## APEX2 proximity labelling around SEC12 (PREB) in human 293T cells carrying truncated TECPR2

TECPR2 is an autophagy- and secretion-related protein whose loss causes hereditary sensory and autonomic neuropathy type 9. These 293T cells were CRISPR-edited to carry a frameshift that truncates TECPR2, mimicking a disease mutation. In this background, the ER exit-site protein SEC12 (PREB), which activates SAR1 to start COPII assembly, was fused to APEX2. Proteins near SEC12 were then biotinylated and captured on streptavidin, and compared with mutant cells expressing APEX2 alone.

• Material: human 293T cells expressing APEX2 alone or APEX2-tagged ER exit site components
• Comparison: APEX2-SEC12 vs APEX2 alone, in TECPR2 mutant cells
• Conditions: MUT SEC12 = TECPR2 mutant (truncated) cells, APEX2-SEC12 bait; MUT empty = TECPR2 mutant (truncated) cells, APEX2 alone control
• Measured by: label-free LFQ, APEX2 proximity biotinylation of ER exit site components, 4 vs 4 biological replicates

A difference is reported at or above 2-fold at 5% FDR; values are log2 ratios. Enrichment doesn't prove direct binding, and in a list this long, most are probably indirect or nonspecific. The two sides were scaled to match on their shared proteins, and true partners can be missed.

Of 980 proteins tested, 332 were enriched.

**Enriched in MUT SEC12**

| gene name | protein | log2 fold change |
| --- | --- | --- |
| SEC16A | Protein transport protein Sec16A | +8.4 |
| VCP | Transitional endoplasmic reticulum ATPase | +6.6 |
| SEC31A | Protein transport protein Sec31A | +6.2 |
| SEC23A | Protein transport protein Sec23A | +6.1 |
| SEC23B | Protein transport protein Sec23B | +6.0 |
| MAP1B | Microtubule-associated protein 1B | +6.0 |
| ITPR3 | Inositol 1,4,5-trisphosphate-gated calcium channel ITPR3 | +5.9 |
| RANBP2 | E3 SUMO-protein ligase RanBP2 | +5.8 |
| ESYT1 | Extended synaptotagmin-1 | +5.6 |
| USP9X | Ubiquitin carboxyl-terminal hydrolase 9X | +5.6 |
| CANX | Calnexin | +5.4 |
| FKBP4 | Peptidyl-prolyl cis-trans isomerase FKBP4 | +5.4 |
| ATXN2L | Ataxin-2-like protein | +4.9 |
| RTN4 | Reticulon-4 | +4.8 |
| BCAP31 | B-cell receptor-associated protein 31 | +4.7 |
| SEC23IP | SEC23-interacting protein | +4.6 |
| UPF1 | Regulator of nonsense transcripts 1 | +4.5 |
| EIF3A | Eukaryotic translation initiation factor 3 subunit A | +4.3 |
| ACTN4 | Alpha-actinin-4 | +4.3 |
| IRS2 | Insulin receptor substrate 2 | +4.3 |
| SUCLA2 | Succinate--CoA ligase [ADP-forming] subunit beta, mitochondrial | +4.2 |
| CERS6 | Ceramide synthase 6 | +4.2 |
| CKAP5 | Cytoskeleton-associated protein 5 | +4.2 |
| FLNB | Filamin-B | +4.2 |
| EIF3C/EIF3CL | Eukaryotic translation initiation factor 3 subunit C | +4.2 |
| SEC24B | Protein transport protein Sec24B | +4.2 |
| ST13/ST13P5/ST13P4 | Hsc70-interacting protein | +4.1 |
| ANXA7 | Annexin A7 | +4.0 |
| DYNC1H1 | Cytoplasmic dynein 1 heavy chain 1 | +3.9 |
| CLTC | Clathrin heavy chain 1 | +3.9 |
| IQGAP1 | Ras GTPase-activating-like protein IQGAP1 | +3.8 |
| IRS4 | Insulin receptor substrate 4 | +3.7 |
| EPB41L2 | Band 4.1-like protein 2 | +3.7 |
| EIF4G1 | Eukaryotic translation initiation factor 4 gamma 1 | +3.7 |
| PRRC2C | Protein PRRC2C | +3.7 |
| SEC24C | Protein transport protein Sec24C | +3.6 |
| NUP205 | Nuclear pore complex protein Nup205 | +3.6 |
| SPTAN1 | Spectrin alpha chain, non-erythrocytic 1 | +3.6 |
| PRRC2A | Protein PRRC2A | +3.6 |
| PTPN1 | Tyrosine-protein phosphatase non-receptor type 1 | +3.6 |
| AFDN | Afadin | +3.6 |
| HUWE1 | E3 ubiquitin-protein ligase HUWE1 | +3.5 |
| ESYT2 | Extended synaptotagmin-2 | +3.5 |
| ANXA11 | Annexin A11 | +3.5 |
| PSMC4 | 26S proteasome regulatory subunit 6B | +3.3 |
| IPO5 | Importin-5 | +3.3 |
| EMD | Emerin | +3.3 |
| SEC24A | Protein transport protein Sec24A | +3.3 |
| EIF4G3 | Eukaryotic translation initiation factor 4 gamma 3 | +3.3 |
| SPTBN1 | Spectrin beta chain, non-erythrocytic 1 | +3.2 |
| SPART | Spartin | +3.2 |
| EIF3B | Eukaryotic translation initiation factor 3 subunit B | +3.2 |
| IARS1 | Isoleucine--tRNA ligase, cytoplasmic | +3.1 |
| FAM120A | Constitutive coactivator of PPAR-gamma-like protein 1 | +3.0 |
| IPO7 | Importin-7 | +3.0 |
| EPB41L3 | Erythrocyte membrane protein band 4.1 like 3 | +3.0 |
| NUP160 | Nuclear pore complex protein Nup160 | +2.9 |
| TLN1 | Talin-1 | +2.9 |
| EDC4 | Enhancer of mRNA-decapping protein 4 | +2.9 |
| CAD | Multifunctional protein CAD | +2.8 |
| UBAP2L | Ubiquitin-associated protein 2-like | +2.8 |
| CTNND1 | Catenin delta-1 | +2.8 |
| AIMP2 | Aminoacyl tRNA synthase complex-interacting multifunctional protein 2 | +2.8 |
| EPPK1 | Epiplakin | +2.8 |
| DNAJA1 | DnaJ homolog subfamily A member 1 | +2.8 |
| PSMC1 | 26S proteasome regulatory subunit 4 | +2.7 |
| RIF1 | Telomere-associated protein RIF1 | +2.7 |
| FHL1 | Four and a half LIM domains protein 1 | +2.7 |
| GCN1 | Stalled ribosome sensor GCN1 | +2.7 |
| RHBDD2 | Rhomboid domain-containing protein 2 | +2.7 |
| SMC2 | Structural maintenance of chromosomes protein 2 | +2.7 |
| EIF3E | Eukaryotic translation initiation factor 3 subunit E | +2.6 |
| MIA3 | Transport and Golgi organization protein 1 homolog | +2.6 |
| KTN1 | Kinectin | +2.6 |
| EEF1D | Elongation factor 1-delta | +2.6 |
| RARS1 | Arginine--tRNA ligase, cytoplasmic | +2.6 |
| YIPF5 | Protein YIPF5 | +2.5 |
| BAG2 | BAG family molecular chaperone regulator 2 | +2.5 |
| PSMC3 | 26S proteasome regulatory subunit 6A | +2.5 |
| PRMT1 | Protein arginine N-methyltransferase 1 | +2.5 |
| SRPRB | Signal recognition particle receptor subunit beta | +2.4 |
| PSMC6 | 26S proteasome regulatory subunit 10B | +2.4 |
| TRIP12 | E3 ubiquitin-protein ligase TRIP12 | +2.4 |
| PSMC2 | 26S proteasome regulatory subunit 7 | +2.4 |
| SUMO1 | Small ubiquitin-related modifier 1 | +2.4 |
| IMPDH2 | Inosine-5'-monophosphate dehydrogenase 2 | +2.3 |
| SUGP2 | SURP and G-patch domain-containing protein 2 | +2.3 |
| SMC4 | Structural maintenance of chromosomes protein 4 | +2.3 |
| PGRMC1 | Membrane-associated progesterone receptor component 1 | +2.3 |
| MDN1 | Midasin | +2.3 |
| LARS1 | Leucine--tRNA ligase, cytoplasmic | +2.3 |
| DNAJA2 | DnaJ homolog subfamily A member 2 | +2.3 |
| DDX20 | Probable ATP-dependent RNA helicase DDX20 | +2.3 |
| CAPRIN1 | Caprin-1 | +2.3 |
| QARS1 | Glutamine--tRNA ligase | +2.3 |
| EPRS1 | Bifunctional glutamate/proline--tRNA ligase | +2.3 |
| RANGAP1 | Ran GTPase-activating protein 1 | +2.3 |
| HSPA1B/HSPA1A | Heat shock 70 kDa protein 1B | +2.2 |
| PSMD2 | 26S proteasome non-ATPase regulatory subunit 2 | +2.2 |
| NUP98 | Nuclear pore complex protein Nup98-Nup96 | +2.2 |
| HSP90AA1 | Heat shock protein HSP 90-alpha | +2.2 |
| KPNB1 | Importin subunit beta-1 | +2.2 |
| XPO1 | Exportin-1 | +2.1 |
| PAICS | Bifunctional phosphoribosylaminoimidazole carboxylase/phosphoribosylaminoimidazole succinocarboxamide synthetase | +2.1 |
| LIMA1 | LIM domain and actin-binding protein 1 | +2.1 |
| GOLGB1 | Golgin subfamily B member 1 | +2.1 |
| AGAP3 | Arf-GAP with GTPase, ANK repeat and PH domain-containing protein 3 | +2.1 |
| SMN1 | Survival motor neuron protein | +2.1 |
| FLNA | Filamin-A | +2.1 |
| DIDO1 | Death-inducer obliterator 1 | +2.1 |
| PABPC4 | Polyadenylate-binding protein 4 | +2.0 |
| ACSL3 | Fatty acid CoA ligase Acsl3 | +2.0 |
| CSDE1 | Cold shock domain-containing protein E1 | +2.0 |
| KPNA3 | Importin subunit alpha-4 | +2.0 |
| NUP155 | Nuclear pore complex protein Nup155 | +2.0 |
| CACYBP | Calcyclin-binding protein | +2.0 |
| EIF3I | Eukaryotic translation initiation factor 3 subunit I | +2.0 |
| LBR | Delta(14)-sterol reductase LBR | +2.0 |
| HSPA8 | Heat shock cognate 71 kDa protein | +2.0 |
| CTTN | Src substrate cortactin | +2.0 |
| MARS1 | Methionine--tRNA ligase, cytoplasmic | +2.0 |
| CYB5R3 | NADH-cytochrome b5 reductase 3 | +2.0 |
| CNOT1 | CCR4-NOT transcription complex subunit 1 | +1.9 |
| SND1 | Staphylococcal nuclease domain-containing protein 1 | +1.9 |
| STIP1 | Stress-induced-phosphoprotein 1 | +1.9 |
| AARS1 | Alanine--tRNA ligase, cytoplasmic | +1.9 |
| USO1 | General vesicular transport factor p115 | +1.9 |
| RUVBL1 | RuvB-like 1 | +1.9 |
| PSMC5 | 26S proteasome regulatory subunit 8 | +1.9 |
| CYFIP1 | Cytoplasmic FMR1-interacting protein 1 | +1.9 |
| RHOA | Transforming protein RhoA | +1.9 |
| HCFC1 | Host cell factor 1 | +1.9 |
| SUGT1 | Protein SGT1 homolog | +1.8 |
| EML4 | Echinoderm microtubule-associated protein-like 4 | +1.8 |
| CSE1L | Exportin-2 | +1.8 |
| PPP6R1 | Serine/threonine-protein phosphatase 6 regulatory subunit 1 | +1.8 |
| ABCD3 | ATP-binding cassette sub-family D member 3 | +1.8 |
| SCAMP3 | Secretory carrier-associated membrane protein 3 | +1.8 |
| SNX9 | Sorting nexin-9 | +1.8 |
| TXLNG | Gamma-taxilin | +1.8 |
| ATP2A2 | Sarcoplasmic/endoplasmic reticulum calcium ATPase 2 | +1.8 |
| ALDOA | Fructose-bisphosphate aldolase A | +1.7 |
| LCP1 | Plastin-2 | +1.7 |
| AIMP1 | Aminoacyl tRNA synthase complex-interacting multifunctional protein 1 | +1.7 |
| DYNC1LI1 | Cytoplasmic dynein 1 light intermediate chain 1 | +1.7 |
| TTC1 | Tetratricopeptide repeat protein 1 | +1.7 |
| HSP90AB1 | Heat shock protein HSP 90-beta | +1.7 |
| DDX1 | ATP-dependent RNA helicase DDX1 | +1.7 |
| COPA | Coatomer subunit alpha | +1.6 |
| VPS35 | Vacuolar protein sorting-associated protein 35 | +1.6 |
| NUP153 | Nuclear pore complex protein Nup153 | +1.6 |
| TXLNA | Alpha-taxilin | +1.6 |
| XPO5 | Exportin-5 | +1.6 |
| NCAPH | Condensin complex subunit 2 | +1.6 |
| HCCS | Holocytochrome c-type synthase | +1.6 |
| NUP214 | Nuclear pore complex protein Nup214 | +1.6 |
| HDLBP | Vigilin | +1.6 |
| PABPC1 | Polyadenylate-binding protein 1 | +1.6 |
| TNPO1 | Transportin-1 | +1.5 |
| SEPTIN7 | Septin-7 | +1.5 |
| DDB1 | DNA damage-binding protein 1 | +1.5 |
| VARS1 | Valine--tRNA ligase | +1.5 |
| TBC1D15 | TBC1 domain family member 15 | +1.5 |
| VAPA | Vesicle-associated membrane protein-associated protein A | +1.5 |
| FUBP3 | Far upstream element-binding protein 3 | +1.5 |
| EIF3G | Eukaryotic translation initiation factor 3 subunit G | +1.5 |
| RAB14 | Ras-related protein Rab-14 | +1.5 |
| NAMPT | Nicotinamide phosphoribosyltransferase | +1.4 |
| FASN | Fatty acid synthase | +1.4 |
| FXR2 | RNA-binding protein FXR2 | +1.4 |
| ADSS2 | Adenylosuccinate synthetase isozyme 2 | +1.4 |
| PFKP | ATP-dependent 6-phosphofructokinase, platelet type | +1.4 |
| TMPO | Lamina-associated polypeptide 2, isoform alpha | +1.4 |
| ZC3HAV1 | Zinc finger CCCH-type antiviral protein 1 | +1.4 |
| YWHAE | 14-3-3 protein epsilon | +1.4 |
| NUP88 | Nuclear pore complex protein Nup88 | +1.4 |
| CTPS1 | CTP synthase 1 | +1.3 |
| MKI67 | Proliferation marker protein Ki-67 | +1.3 |
| KPNA2 | Importin subunit alpha-1 | +1.3 |
| AP2B1 | AP-2 complex subunit beta | +1.3 |
| ACBD3 | Golgi resident protein GCP60 | +1.3 |
| MAP4 | Microtubule-associated protein 4 | +1.3 |
| GSPT1 | Eukaryotic peptide chain release factor GTP-binding subunit ERF3A | +1.3 |
| KRT18 | Keratin, type I cytoskeletal 18 | +1.2 |
| CNN3 | Calponin-3 | +1.2 |
| TARS1 | Threonine--tRNA ligase 1, cytoplasmic | +1.2 |
| SRP68 | Signal recognition particle subunit SRP68 | +1.2 |
| ACTA1/ACTC1/ACTG2/… | Actin, alpha skeletal muscle | +1.2 |
| GOLGA2 | Golgin subfamily A member 2 | +1.2 |
| NUDC | Nuclear migration protein nudC | +1.2 |
| CDKN2A | Tumor suppressor ARF | +1.2 |
| HSPH1 | Heat shock protein 105 kDa | +1.2 |
| YTHDF2 | YTH domain-containing family protein 2 | +1.2 |
| YWHAB | 14-3-3 protein beta/alpha | +1.2 |
| EFTUD2 | 116 kDa U5 small nuclear ribonucleoprotein component | +1.2 |
| RABL6 | Rab-like protein 6 | +1.2 |
| TUBA1B | Tubulin alpha-1B chain | +1.2 |
| DARS1 | Aspartate--tRNA ligase, cytoplasmic | +1.1 |
| GK/GK3 | Glycerol kinase | +1.1 |
| STUB1 | E3 ubiquitin-protein ligase CHIP | +1.1 |
| CORO1C | Coronin-1C | +1.1 |
| GLRX3 | Glutaredoxin-3 | +1.1 |
| DYNLL2 | Dynein light chain 2, cytoplasmic | +1.1 |
| SEC63 | Translocation protein SEC63 homolog | +1.1 |
| ABCF2 | ATP-binding cassette sub-family F member 2 | +1.1 |
| NUP93 | Nuclear pore complex protein Nup93 | +1.1 |
| U2SURP | U2 snRNP-associated SURP motif-containing protein | +1.1 |
| EIF2S1 | Eukaryotic translation initiation factor 2 subunit 1 | +1.1 |
| CDC37 | Hsp90 co-chaperone Cdc37 | +1.1 |
| TSG101 | Tumor susceptibility gene 101 protein | +1.1 |
| ADD1 | Alpha-adducin | +1.1 |
| YWHAZ | 14-3-3 protein zeta/delta | +1.1 |
| CAND1 | Cullin-associated NEDD8-dissociated protein 1 | +1.1 |
| SMCHD1 | Structural maintenance of chromosomes flexible hinge domain-containing protein 1 | +1.0 |
| SEPTIN9 | Septin-9 | +1.0 |
| PPP5C | Serine/threonine-protein phosphatase 5 | +1.0 |
| PPM1G | Protein phosphatase 1G | +1.0 |
| KRT8 | Keratin, type II cytoskeletal 8 | +1.0 |
| PDCD6IP | Programmed cell death 6-interacting protein | +1.0 |
| DDX3X | ATP-dependent RNA helicase DDX3X | +1.0 |
| RAB32 | Ras-related protein Rab-32 | +1.0 |
| FMR1 | Fragile X messenger ribonucleoprotein 1 | +1.0 |

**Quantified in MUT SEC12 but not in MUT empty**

| gene name | protein | replicates detected |
| --- | --- | --- |
| PREB | Guanine nucleotide-exchange factor SEC12 | 4/4 |
| TFG | Protein TFG | 4/4 |
| AKAP12 | A-kinase anchor protein 12 | 4/4 |
| TMX1 | Thioredoxin-related transmembrane protein 1 | 4/4 |
| HGS | Hepatocyte growth factor-regulated tyrosine kinase substrate | 4/4 |
| EIF3L | Eukaryotic translation initiation factor 3 subunit L | 4/4 |
| CEP170 | Centrosomal protein of 170 kDa | 4/4 |
| AKAP1 | A-kinase anchor protein 1, mitochondrial | 4/4 |
| TOR1AIP1 | Torsin-1A-interacting protein 1 | 4/4 |
| GIT1 | ARF GTPase-activating protein GIT1 | 4/4 |
| DIAPH1 | Protein diaphanous homolog 1 | 4/4 |
| RTN1 | Reticulon-1 | 4/4 |
| AKAP13 | A-kinase anchor protein 13 | 4/4 |
| SPAG9 | C-Jun-amino-terminal kinase-interacting protein 4 | 4/4 |
| TJP2 | Tight junction protein 2 | 4/4 |
| ITPR2 | Inositol 1,4,5-trisphosphate-gated calcium channel ITPR2 | 4/4 |
| ANKLE2 | Ankyrin repeat and LEM domain-containing protein 2 | 4/4 |
| EZR | Ezrin | 4/4 |
| TMEM43 | Transmembrane protein 43 | 4/4 |
| GAPVD1 | GTPase-activating protein and VPS9 domain-containing protein 1 | 4/4 |
| TBL2 | Transducin beta-like protein 2 | 4/4 |
| LASP1 | LIM and SH3 domain protein 1 | 4/4 |
| SPTLC1 | Serine palmitoyltransferase 1 | 4/4 |
| BIRC6 | Dual E2 ubiquitin-conjugating enzyme/E3 ubiquitin-protein ligase BIRC6 | 4/4 |
| HMOX2 | Heme oxygenase 2 | 4/4 |
| USP10 | Ubiquitin carboxyl-terminal hydrolase 10 | 4/4 |
| OSBPL8 | Oxysterol-binding protein-related protein 8 | 4/4 |
| HECTD1 | E3 ubiquitin-protein ligase HECTD1 | 4/4 |
| UBR4 | E3 ubiquitin-protein ligase UBR4 | 4/4 |
| INF2 | Inverted formin-2 | 4/4 |
| KIF11 | Kinesin-like protein KIF11 | 4/4 |
| MAPRE1 | Microtubule-associated protein RP/EB family member 1 | 4/4 |
| SPTLC2 | Serine palmitoyltransferase 2 | 4/4 |
| RAB7A | Ras-related protein Rab-7a | 4/4 |
| CRYBG1 | Beta/gamma crystallin domain-containing protein 1 | 4/4 |
| SYNGR2 | Synaptogyrin-2 | 4/4 |
| SCD | Stearoyl-CoA desaturase | 4/4 |
| MIA2 | Melanoma inhibitory activity protein 2 | 4/4 |
| PRRC2B | Protein PRRC2B | 4/4 |
| TTK | Dual specificity protein kinase TTK | 4/4 |
| DHX36 | ATP-dependent DNA/RNA helicase DHX36 | 4/4 |
| STAM | Signal transducing adapter molecule 1 | 4/4 |
| APOL2 | Apolipoprotein L2 | 4/4 |
| SYNE2 | Nesprin-2 | 4/4 |
| SNAP29 | Synaptosomal-associated protein 29 | 4/4 |
| TUBA1A/TUBA3E | Tubulin alpha-1A chain | 4/4 |
| WNK1 | Serine/threonine-protein kinase WNK1 | 4/4 |
| ACBD5 | Acyl-CoA-binding domain-containing protein 5 | 4/4 |
| CLTA | Clathrin light chain A | 4/4 |
| WDR6 | tRNA (34-2'-O)-methyltransferase regulator WDR6 | 4/4 |
| STIM1 | Stromal interaction molecule 1 | 4/4 |
| STAU1 | Double-stranded RNA-binding protein Staufen homolog 1 | 4/4 |
| MYCBP2 | E3 ubiquitin-protein ligase MYCBP2 | 4/4 |
| PPP1R12A | Protein phosphatase 1 regulatory subunit 12A | 4/4 |
| CLASP2 | CLIP-associating protein 1 | 4/4 |
| NDC1 | Nucleoporin NDC1 | 4/4 |
| ANK3 | Ankyrin-3 | 4/4 |
| PNPLA6 | Patatin-like phospholipase domain-containing protein 6 | 4/4 |
| YWHAG | 14-3-3 protein gamma | 4/4 |
| ZYX | Zyxin | 4/4 |
| CDC42 | Cell division control protein 42 homolog | 4/4 |
| BET1 | BET1 homolog | 4/4 |
| UBE2O | (E3-independent) E2 ubiquitin-conjugating enzyme | 4/4 |
| GDI2 | Rab GDP dissociation inhibitor beta | 4/4 |
| OSBPL9 | Oxysterol-binding protein-related protein 9 | 4/4 |
| ROCK2 | Rho-associated protein kinase 2 | 4/4 |
| GOLGA3 | Golgin subfamily A member 3 | 4/4 |
| KLC1 | Kinesin light chain 1 | 4/4 |
| DSG2 | Desmoglein-2 | 4/4 |
| UTRN | Utrophin | 4/4 |
| POLR2A | DNA-directed RNA polymerase II subunit RPB1 | 4/4 |
| LAS1L | Ribosomal biogenesis protein LAS1L | 4/4 |
| MAPRE2 | Microtubule-associated protein RP/EB family member 2 | 4/4 |
| ANKHD1 | Ankyrin repeat and KH domain-containing protein 1 | 4/4 |
| LRBA | Lipopolysaccharide-responsive and beige-like anchor protein | 4/4 |
| ACTN1 | Alpha-actinin-1 | 4/4 |
| USP47 | Ubiquitin carboxyl-terminal hydrolase 47 | 4/4 |
| STX5 | Syntaxin-5 | 4/4 |
| YIF1A | Protein YIF1A | 4/4 |
| PI4KA | Phosphatidylinositol 4-kinase alpha | 4/4 |
| GIGYF2 | GRB10-interacting GYF protein 2 | 4/4 |
| CAMK2D | Calcium/calmodulin-dependent protein kinase type II subunit delta | 4/4 |
| CAST | Calpastatin | 4/4 |
| NARS1 | Asparagine--tRNA ligase, cytoplasmic | 4/4 |
| BPTF | Nucleosome-remodeling factor subunit BPTF | 4/4 |
| OSBPL11 | Oxysterol-binding protein-related protein 11 | 4/4 |
| FNDC3A | Fibronectin type-III domain-containing protein 3A | 4/4 |
| GOLGA5 | Golgin subfamily A member 5 | 4/4 |
| IPO9 | Importin-9 | 4/4 |
| ANXA6 | Annexin A6 | 4/4 |
| SHTN1 | Shootin-1 | 4/4 |
| CAV1 | Caveolin-1 | 4/4 |
| PTPN23 | Tyrosine-protein phosphatase non-receptor type 23 | 4/4 |
| TNKS1BP1 | 182 kDa tankyrase-1-binding protein | 4/4 |
| EPS15L1 | Epidermal growth factor receptor substrate 15-like 1 | 4/4 |
| ZNRD2 | Protein ZNRD2 | 4/4 |
| TEX264 | Testis-expressed protein 264 | 4/4 |
| TMEM214 | Transmembrane protein 214 | 4/4 |
| FAM98A | Protein FAM98A | 4/4 |
| PEX14 | Peroxisomal membrane protein PEX14 | 4/4 |
| CLUH | Clustered mitochondria protein homolog | 4/4 |
| PPP2CA/PPP2CB | Serine/threonine-protein phosphatase 2A catalytic subunit alpha isoform | 4/4 |
| USP36 | Ubiquitin carboxyl-terminal hydrolase 36 | 4/4 |
| CLINT1 | Clathrin interactor 1 | 4/4 |
| RAD23B | UV excision repair protein RAD23 homolog B | 4/4 |
| MAGT1 | Dolichyl-diphosphooligosaccharide--protein glycosyltransferase subunit MAGT1 | 4/4 |
| DICER1 | Endoribonuclease Dicer | 4/4 |
| HSPA4L | Heat shock 70 kDa protein 4L | 4/4 |
| IRAK1 | Interleukin-1 receptor-associated kinase 1 | 4/4 |
| CCDC6 | Coiled-coil domain-containing protein 6 | 4/4 |

The exit-site scaffold SEC16A is the most enriched protein, and the COPII coat subunits SEC31A, SEC23A, SEC23B and SEC24B are also enriched. TFG, which organises the ER–Golgi interface, is detected only with the bait. ER membrane proteins such as calnexin, BCAP31, reticulon-4, ITPR3 and the ER-phagy receptor TEX264 are also enriched, as expected for a transmembrane ER bait.